## Host proteins co-purifying with FLAG-tagged E273T dengue virus envelope protein in human HaCaT keratinocytes [1-260 of 782]

The dengue virus envelope (E) protein forms the virion surface and drives attachment and fusion. The E273T substitution arose when the virus was serially passaged in keratinocytes, which are poorly permissive skin cells met early after a mosquito bite, and it markedly increases infection of these cells. Here FLAG-tagged E273T envelope protein was expressed alone in HaCaT keratinocytes. Anti-FLAG pull-downs were compared with control pull-downs.

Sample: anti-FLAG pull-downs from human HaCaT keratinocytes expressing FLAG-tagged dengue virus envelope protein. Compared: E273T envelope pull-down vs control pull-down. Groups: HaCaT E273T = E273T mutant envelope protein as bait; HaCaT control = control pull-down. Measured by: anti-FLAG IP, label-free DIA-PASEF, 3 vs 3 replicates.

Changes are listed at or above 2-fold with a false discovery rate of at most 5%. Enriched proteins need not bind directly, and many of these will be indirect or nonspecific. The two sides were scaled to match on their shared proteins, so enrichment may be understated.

Of 3676 proteins tested, 782 were enriched.

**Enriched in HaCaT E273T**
SLC35C1 (GDP-fucose transporter 1): 23x, q=3e-06; SLC1A5 (Neutral amino acid transporter B(0)): 23x, q=1e-07; SLC31A1 (High affinity copper uptake protein 1): 20x, q=6e-07; DHCR7 (7-dehydrocholesterol reductase): 18x, q=1e-07; HIGD1A (HIG1 domain family member 1A, mitochondrial): 17x, q=2e-06; KDELR1 (ER lumen protein-retaining receptor 1): 17x, q=9e-05; SLC35E1 (Solute carrier family 35 member E1): 16x, q=9e-07; YIPF5 (Protein YIPF5): 15x, q=2e-05; SSR1 (Translocon-associated protein subunit alpha): 15x, q=4e-07; DERL2 (Derlin-2): 15x, q=4e-05; SLC7A5 (Large neutral amino acids transporter small subunit 1): 15x, q=1e-07; SLC38A1 (Sodium-coupled neutral amino acid symporter 1): 15x, q=4e-06; RNF121 (E3 ubiquitin ligase RNF121): 15x, q=3e-05; TIMM23 (Mitochondrial import inner membrane translocase subunit Tim23): 14x, q=1e-07; SEC61A1 (Protein transport protein Sec61 subunit alpha isoform 1): 13x, q=4e-07; OSTC (Oligosaccharyltransferase complex subunit OSTC): 13x, q=5e-07; ERLIN1 (Erlin-1): 13x, q=2e-07; SFXN1 (Sideroflexin-1): 12x, q=1e-07; LPCAT3 (Lysophospholipid acyltransferase 5): 12x, q=4e-07; SLC38A5 (Sodium-coupled neutral amino acid transporter 5): 12x, q=1e-05; SGPP1 (Sphingosine-1-phosphate phosphatase 1): 12x, q=1e-05; SLC2A1 (Solute carrier family 2, facilitated glucose transporter member 1): 12x, q=2e-07; RAB1B (Ras-related protein Rab-1B): 12x, q=2e-06; SLC25A6 (ADP/ATP translocase 3): 12x, q=4e-07; PDHB (Pyruvate dehydrogenase E1 component subunit beta, mitochondrial): 11x, q=1e-06; CEPT1 (Choline/ethanolaminephosphotransferase 1): 11x, q=1e-05; SSR4 (Translocon-associated protein subunit delta): 11x, q=4e-07; MMP14 (Matrix metalloproteinase-14): 11x, q=2e-07; TLCD3A (TLC domain-containing protein 3A): 11x, q=7e-07; DERL1 (Derlin-1): 11x, q=1e-06.
RRAS (Ras-related protein R-Ras): 10x, q=5e-07; ICMT (Protein-S-isoprenylcysteine O-methyltransferase): 10x, q=1e-06; SLC67A1 (Solute carrier family 67 member A1): 10x, q=3e-07; SLC16A1 (Monocarboxylate transporter 1): 10x, q=4e-07; APH1A (Gamma-secretase subunit APH-1A): 9.9x, q=6e-06; COX15 (Heme A synthase COX15): 9.8x, q=1e-06; ALG1 (Chitobiosyldiphosphodolichol beta-mannosyltransferase): 9.8x, q=6e-06; RCE1 (CAAX prenyl protease 2): 9.7x, q=6e-07; RAB32 (Ras-related protein Rab-32): 9.7x, q=3e-07; TIMMDC1 (Complex I assembly factor TIMMDC1, mitochondrial): 9.7x, q=3e-06; ALG8 (Dolichyl pyrophosphate Glc1Man9GlcNAc2 alpha-1,3-glucosyltransferase): 9.7x, q=1e-06; ATP5MG (ATP synthase F(0) complex subunit g, mitochondrial): 9.6x, q=4e-07; ERLIN2 (Erlin-2): 9.5x, q=2e-07; ATP2A2 (Sarcoplasmic/endoplasmic reticulum calcium ATPase 2): 9.5x, q=3e-07; UQCRC2 (Cytochrome b-c1 complex subunit 2, mitochondrial): 9.4x, q=3e-07; RAB18 (Ras-related protein Rab-18): 9.4x, q=2e-07; SELENOI (Ethanolaminephosphotransferase 1): 9.3x, q=5e-06; TM9SF1 (Transmembrane 9 superfamily member 1): 9.3x, q=3e-07; CDIPT (CDP-diacylglycerol--inositol 3-phosphatidyltransferase): 9.2x, q=4e-06; MTCH1 (Mitochondrial carrier homolog 1): 9.2x, q=2e-05; SLC39A14 (Metal cation symporter ZIP14): 9.2x, q=4e-05; SCD (Stearoyl-CoA desaturase): 9.2x, q=4e-07; COG7 (Conserved oligomeric Golgi complex subunit 7): 9.1x, q=5e-06; FARSA (Phenylalanine--tRNA ligase alpha subunit): 9x, q=1e-05; MICOS13 (MICOS complex subunit MIC13): 9x, q=3e-07; RAB27A (Ras-related protein Rab-27A): 8.9x, q=3e-07; STT3A (Dolichyl-diphosphooligosaccharide--protein glycosyltransferase subunit STT3A): 8.6x, q=7e-07; SLC3A2 (Amino acid transporter heavy chain SLC3A2): 8.6x, q=3e-07; MBOAT7 (Membrane-bound acylglycerophosphatidylinositol O-acyltransferase MBOAT7): 8.6x, q=6e-07; ABCB6 (ATP-binding cassette sub-family B member 6): 8.5x, q=1e-06.
PIGK (GPI-anchor transamidase): 8.5x, q=5e-05; AGPAT2 (1-acyl-sn-glycerol-3-phosphate acyltransferase beta): 8.5x, q=4e-07; MCU (Calcium uniporter protein, mitochondrial): 8.5x, q=4e-06; SPCS2 (Signal peptidase complex subunit 2): 8.5x, q=4e-07; TM9SF3 (Transmembrane 9 superfamily member 3): 8.5x, q=5e-07; ARL5B (ADP-ribosylation factor-like protein 5B): 8.4x, q=0.0001; SLC35A2 (UDP-galactose translocator): 8.4x, q=1e-05; TNFAIP2 (Tumor necrosis factor alpha-induced protein 2): 8.3x, q=0.0001; SLC16A3 (Monocarboxylate transporter 4): 8.2x, q=5e-05; OXA1L (Mitochondrial inner membrane protein OXA1L): 8x, q=8e-07; SLC25A4 (ADP/ATP translocase 1): 7.8x, q=1e-06; HLA-E (HLA class I histocompatibility antigen, alpha chain E): 7.7x, q=7e-07; TMEM41B (Transmembrane protein 41B): 7.6x, q=6e-06; ARF3/ARF1 (ADP-ribosylation factor 3): 7.6x, q=4e-06; TAP2 (Antigen peptide transporter 2): 7.6x, q=4e-07; RGS19 (Regulator of G-protein signaling 19): 7.6x, q=3e-06; PTDSS2 (Phosphatidylserine synthase 2): 7.6x, q=0.0003; SLC35B2 (Adenosine 3'-phospho 5'-phosphosulfate transporter 1): 7.6x, q=2e-06; DBT (Lipoamide acyltransferase component of branched-chain alpha-keto acid dehydrogenase complex, mitochondrial): 7.5x, q=2e-05; PIGU (GPI-anchor transamidase component PIGU): 7.4x, q=6e-05; CALU (Calumenin): 7.4x, q=4e-06; SFXN3 (Sideroflexin-3): 7.4x, q=3e-07; PIGG (GPI ethanolamine phosphate transferase 2, catalytic subunit): 7.3x, q=1e-05; FADS1 (Acyl-CoA (8-3)-desaturase): 7.3x, q=1e-05; SLC25A40 (Mitochondrial glutathione transporter SLC25A40): 7.3x, q=9e-06; SLC25A3 (Solute carrier family 25 member 3): 7.2x, q=3e-07; RAB43 (Ras-related protein Rab-43): 7.2x, q=1e-05; LMF2 (Lipase maturation factor 2): 7.2x, q=1e-05; TMEM33 (Transmembrane protein 33): 7.2x, q=2e-06; ATP1A1 (Sodium/potassium-transporting ATPase subunit alpha-1): 7.1x, q=3e-07.
EBP (3-beta-hydroxysteroid-Delta(8),Delta(7)-isomerase): 7.1x, q=2e-05; TMEM165 (Putative divalent cation/proton antiporter TMEM165): 7.1x, q=0.0009; SLC38A2 (Sodium-coupled neutral amino acid symporter 2): 7x, q=1e-05; MFSD3 (Major facilitator superfamily domain-containing protein 3): 7x, q=0.0004; SYPL1 (Synaptophysin-like protein 1): 7x, q=4e-05; SFXN2 (Sideroflexin-2): 7x, q=3e-05; ABCC1 (Multidrug resistance-associated protein 1): 7x, q=1e-05; LPCAT1 (Lysophosphatidylcholine acyltransferase 1): 7x, q=3e-05; ETFA (Electron transfer flavoprotein subunit alpha, mitochondrial): 7x, q=1e-06; MT-CO3 (Cytochrome c oxidase subunit 3): 7x, q=0.005; RAB34 (Ras-related protein Rab-34): 7x, q=4e-07; STX17 (Syntaxin-17): 6.9x, q=1e-06; TMX3 (Protein disulfide-isomerase TMX3): 6.8x, q=2e-06; SSR3 (Translocon-associated protein subunit gamma): 6.7x, q=0.0003; HM13 (Signal peptide peptidase): 6.6x, q=2e-06; MAIP1 (m-AAA protease-interacting protein 1, mitochondrial): 6.6x, q=8e-06; APOD (Apolipoprotein D): 6.6x, q=0.009; ARF4 (ADP-ribosylation factor 4): 6.6x, q=3e-06; MBOAT2 (Membrane-bound glycerophospholipid O-acyltransferase 2): 6.6x, q=3e-06; RAB3D (Ras-related protein Rab-3D): 6.6x, q=5e-07; TFRC (Transferrin receptor protein 1): 6.5x, q=9e-07; SLC25A46 (Mitochondrial outer membrane protein SLC25A46): 6.4x, q=0.0001; YIF1A (Protein YIF1A): 6.3x, q=2e-06; CERS6 (Ceramide synthase 6): 6.3x, q=2e-05; SLC25A10 (Mitochondrial dicarboxylate carrier): 6.2x, q=3e-07; RACK1 (Small ribosomal subunit protein RACK1): 6.2x, q=3e-07; RDH10 (Retinol dehydrogenase 10): 6.2x, q=3e-05; ARF5 (ADP-ribosylation factor 5): 6.1x, q=5e-07; SCD5 (Stearoyl-CoA desaturase 5): 6.1x, q=8e-06; PCK2 (Phosphoenolpyruvate carboxykinase [GTP], mitochondrial): 6.1x, q=2e-06.
PIGS (GPI-anchor transamidase component PIGS): 6.1x, q=7e-06; DYM (Dymeclin): 6.1x, q=6e-05; SDC1 (Syndecan-1): 6x, q=2e-05; MBOAT1 (Membrane-bound glycerophospholipid O-acyltransferase 1): 6x, q=6e-06; SLC25A5 (ADP/ATP translocase 2): 5.9x, q=3e-07; PLPP6 (Polyisoprenoid diphosphate/phosphate phosphohydrolase PLPP6): 5.9x, q=7e-05; TOR1AIP2 (Torsin-1A-interacting protein 2): 5.8x, q=1e-05; COG6 (Conserved oligomeric Golgi complex subunit 6): 5.8x, q=4e-06; ALDH1A3 (Retinaldehyde dehydrogenase 3): 5.8x, q=6e-07; SFXN4 (Sideroflexin-4): 5.8x, q=4e-07.

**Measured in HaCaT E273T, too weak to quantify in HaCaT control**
SLC37A2 (Glucose-6-phosphate exchanger SLC37A2): 3/3 replicates; VMP1 (Vacuole membrane protein 1): 3/3 replicates; SLC38A7 (Sodium-coupled neutral amino acid transporter 7): 3/3 replicates; RNF5 (E3 ubiquitin-protein ligase RNF5): 3/3 replicates; ETFDH (Electron transfer flavoprotein-ubiquinone oxidoreductase, mitochondrial): 3/3 replicates; UBIAD1 (UbiA prenyltransferase domain-containing protein 1): 3/3 replicates; DAGLB (Diacylglycerol lipase-beta): 3/3 replicates; OTULIN (Ubiquitin thioesterase otulin): 3/3 replicates; TMEM45B (Transmembrane protein 45B): 3/3 replicates; LRP11 (Low-density lipoprotein receptor-related protein 11): 3/3 replicates; SLC25A36 (Solute carrier family 25 member 36): 3/3 replicates; MFSD11 (UNC93-like protein MFSD11): 3/3 replicates; CDS2 (Phosphatidate cytidylyltransferase 2): 3/3 replicates; CIAO1 (Probable cytosolic iron-sulfur protein assembly protein CIAO1): 3/3 replicates; FLVCR1 (Choline/ethanolamine transporter FLVCR1): 3/3 replicates; SEC61A2 (Protein transport protein Sec61 subunit alpha isoform 2): 3/3 replicates; OS9 (Protein OS-9): 3/3 replicates; CLCN7 (H(+)/Cl(-) exchange transporter 7): 3/3 replicates; MON2 (Protein MON2 homolog): 3/3 replicates; TMEM63A (Mechanosensitive cation channel TMEM63A): 3/3 replicates; SLC25A35 (Solute carrier family 25 member 35): 3/3 replicates; MGAT4B (Alpha-1,3-mannosyl-glycoprotein 4-beta-N-acetylglucosaminyltransferase B): 3/3 replicates; SLC38A10 (Solute carrier family 38 member 10): 3/3 replicates.
ORAI1 (Calcium release-activated calcium channel protein 1): 3/3 replicates; MAN1A1 (Mannosyl-oligosaccharide 1,2-alpha-mannosidase IA): 3/3 replicates; GATD3 (Glutamine amidotransferase-like class 1 domain-containing protein 3, mitochondrial): 3/3 replicates; NRP2 (Neuropilin-2): 3/3 replicates; ALG10/ALG10B (Dol-P-Glc:Glc(2)Man(9)GlcNAc(2)-PP-Dol alpha-1,2-glucosyltransferase): 3/3 replicates; ERGIC3 (Endoplasmic reticulum-Golgi intermediate compartment protein 3): 3/3 replicates; COG5 (Conserved oligomeric Golgi complex subunit 5): 3/3 replicates; TGFBR1 (TGF-beta receptor type-1): 3/3 replicates; RAP2A (Ras-related protein Rap-2a): 3/3 replicates; TMEM59 (Transmembrane protein 59): 3/3 replicates; KDELR3 (ER lumen protein-retaining receptor 3): 3/3 replicates; CMTM6 (CKLF-like MARVEL transmembrane domain-containing protein 6): 3/3 replicates; SLC35A3 (UDP-N-acetylglucosamine transporter): 3/3 replicates; STARD3 (StAR-related lipid transfer protein 3): 3/3 replicates; SLC20A1 (Sodium-dependent phosphate transporter 1): 3/3 replicates; RHBDD3 (Rhomboid domain-containing protein 3): 3/3 replicates; SLC7A6 (Y+L amino acid transporter 2): 3/3 replicates; FAM210A (Protein FAM210A): 3/3 replicates; COQ2 (4-hydroxybenzoate polyprenyltransferase, mitochondrial): 3/3 replicates; MT-ND5 (NADH-ubiquinone oxidoreductase chain 5): 3/3 replicates; FPGS (Folylpolyglutamate synthase, mitochondrial): 3/3 replicates; SMIM7 (Small integral membrane protein 7): 3/3 replicates; SLC25A16 (Solute carrier family 25 member 16): 3/3 replicates.
EDEM3 (ER degradation-enhancing alpha-mannosidase-like protein 3): 3/3 replicates; MT-ND1 (NADH-ubiquinone oxidoreductase chain 1): 3/3 replicates; SLC5A6 (Sodium-dependent multivitamin transporter): 3/3 replicates; SCARB1 (Scavenger receptor class B member 1): 3/3 replicates; SQLE (Squalene monooxygenase): 3/3 replicates; YIPF6 (Protein YIPF6): 3/3 replicates; LMBRD2 (G-protein coupled receptor-associated protein LMBRD2): 3/3 replicates; RAB5IF (GEL complex subunit OPTI): 3/3 replicates; TIMM17B (Mitochondrial import inner membrane translocase subunit Tim17-B): 3/3 replicates; TOR3A (Torsin-3A): 3/3 replicates; TMEM185B (Transmembrane protein 185B): 3/3 replicates; PLEKHB2 (Pleckstrin homology domain-containing family B member 2): 3/3 replicates; TAPBPL (Tapasin-related protein): 3/3 replicates; ALG6 (Dolichyl pyrophosphate Man9GlcNAc2 alpha-1,3-glucosyltransferase): 3/3 replicates; PPOX (Protoporphyrinogen oxidase): 3/3 replicates; MCUB (Calcium uniporter regulatory subunit MCUb, mitochondrial): 3/3 replicates; CUL5 (Cullin-5): 3/3 replicates; LEO1 (RNA polymerase-associated protein LEO1): 3/3 replicates; UBXN8 (UBX domain-containing protein 8): 3/3 replicates; SMIM26 (Small integral membrane protein 26): 3/3 replicates; INSIG2 (Insulin-induced gene 2 protein): 3/3 replicates; TMEM186 (Transmembrane protein 186): 3/3 replicates; TMEM115 (Transmembrane protein 115): 3/3 replicates.
SLC25A29 (Mitochondrial basic amino acids transporter): 3/3 replicates; TLCD2 (TLC domain-containing protein 2): 3/3 replicates; CNOT8 (CCR4-NOT transcription complex subunit 8): 3/3 replicates; TMEM184A (Transmembrane protein 184A): 3/3 replicates; APP (Amyloid-beta precursor protein): 3/3 replicates; XPO4 (Exportin-4): 3/3 replicates; SLC39A10 (Zinc transporter ZIP10): 3/3 replicates; DYNC1I2 (Cytoplasmic dynein 1 intermediate chain 2): 3/3 replicates; ZDHHC24 (Probable palmitoyltransferase ZDHHC24): 3/3 replicates; ZDHHC17 (Palmitoyltransferase ZDHHC17): 3/3 replicates; NIPA2 (Magnesium transporter NIPA2): 3/3 replicates; RRAGA (Ras-related GTP-binding protein A): 3/3 replicates; TMEM181 (Transmembrane protein 181): 3/3 replicates; COX18 (Cytochrome c oxidase assembly protein COX18, mitochondrial): 3/3 replicates; SERINC5 (Serine incorporator 5): 3/3 replicates; FIRRM (FIGNL1-interacting regulator of recombination and mitosis): 3/3 replicates; EXTL3 (Exostosin-like 3): 3/3 replicates; ADCK1 (AarF domain-containing protein kinase 1): 3/3 replicates; CNNM3 (Metal transporter CNNM3): 3/3 replicates; SLC16A7 (Monocarboxylate transporter 2): 3/3 replicates; TMEM259 (Membralin): 3/3 replicates; FIS1 (Mitochondrial fission 1 protein): 3/3 replicates; BMPR1A (Bone morphogenetic protein receptor type-1A): 3/3 replicates.
FADS3 (Fatty acid desaturase 3): 3/3 replicates; RAB19 (Ras-related protein Rab-19): 3/3 replicates; SLC6A11 (Sodium- and chloride-dependent GABA transporter 3): 3/3 replicates; SLC25A28 (Mitoferrin-2): 3/3 replicates; ZRANB2 (Zinc finger Ran-binding domain-containing protein 2): 3/3 replicates; TMEM63B (Mechanosensitive cation channel TMEM63B): 3/3 replicates; SLC25A39 (Mitochondrial glutathione transporter SLC25A39): 3/3 replicates; SERINC1 (Serine incorporator 1): 3/3 replicates; TMEM38A (Trimeric intracellular cation channel type A): 3/3 replicates; MST1R (Macrophage-stimulating protein receptor): 3/3 replicates; CIB1 (Calcium and integrin-binding protein 1): 3/3 replicates; RUFY2 (RUN and FYVE domain-containing protein 2): 3/3 replicates; MMS22L (Protein MMS22-like): 3/3 replicates; ALDH1B1 (Aldehyde dehydrogenase X, mitochondrial): 3/3 replicates; SLC39A2 (Zinc transporter ZIP2): 3/3 replicates; BCKDHB (2-oxoisovalerate dehydrogenase subunit beta, mitochondrial): 3/3 replicates; RELCH (RAB11-binding protein RELCH): 3/3 replicates; SYVN1 (E3 ubiquitin-protein ligase synoviolin): 3/3 replicates; RINT1 (RAD50-interacting protein 1): 3/3 replicates; PPP2R1B (Serine/threonine-protein phosphatase 2A 65 kDa regulatory subunit A beta isoform): 3/3 replicates; WWP2 (NEDD4-like E3 ubiquitin-protein ligase WWP2): 3/3 replicates; DCTN5 (Dynactin subunit 5): 3/3 replicates; HMGCR (3-hydroxy-3-methylglutaryl-coenzyme A reductase): 3/3 replicates.
FANCA (Fanconi anemia group A protein): 3/3 replicates; SC5D (Lathosterol oxidase): 3/3 replicates; SLC25A30 (Kidney mitochondrial carrier protein 1): 3/3 replicates; HTT (Huntingtin): 3/3 replicates; FURIN (Furin): 3/3 replicates; VPS33A (Vacuolar protein sorting-associated protein 33A): 3/3 replicates; RAB24 (Ras-related protein Rab-24): 3/3 replicates; TMUB1 (Transmembrane and ubiquitin-like domain-containing protein 1): 3/3 replicates; PIGX (GPI alpha-1,4-mannosyltransferase I, stabilizing subunit): 3/3 replicates; INTS12 (Integrator complex subunit 12): 3/3 replicates; MFSD9 (Major facilitator superfamily domain-containing protein 9): 3/3 replicates; POMT1 (Protein O-mannosyl-transferase 1): 3/3 replicates; AKAP13 (A-kinase anchor protein 13): 3/3 replicates; ZC3H15 (Zinc finger CCCH domain-containing protein 15): 3/3 replicates; STRN4 (Striatin-4): 3/3 replicates.

As expected for a protein inserted into the endoplasmic reticulum, the mutant envelope pulls down the Sec61 translocon, TRAP subunits (SSR1, SSR4), oligosaccharyltransferase (OSTC), ER-associated degradation factors (DERL2, RNF5, ERLIN1) and KDELR1. Numerous amino acid and nutrient transporters (SLC1A5, SLC7A5, SLC38A1, SLC2A1) and inner mitochondrial membrane proteins also co-purify, which is typical of membrane baits. Enrichment over a control pull-down does not by itself show direct binding.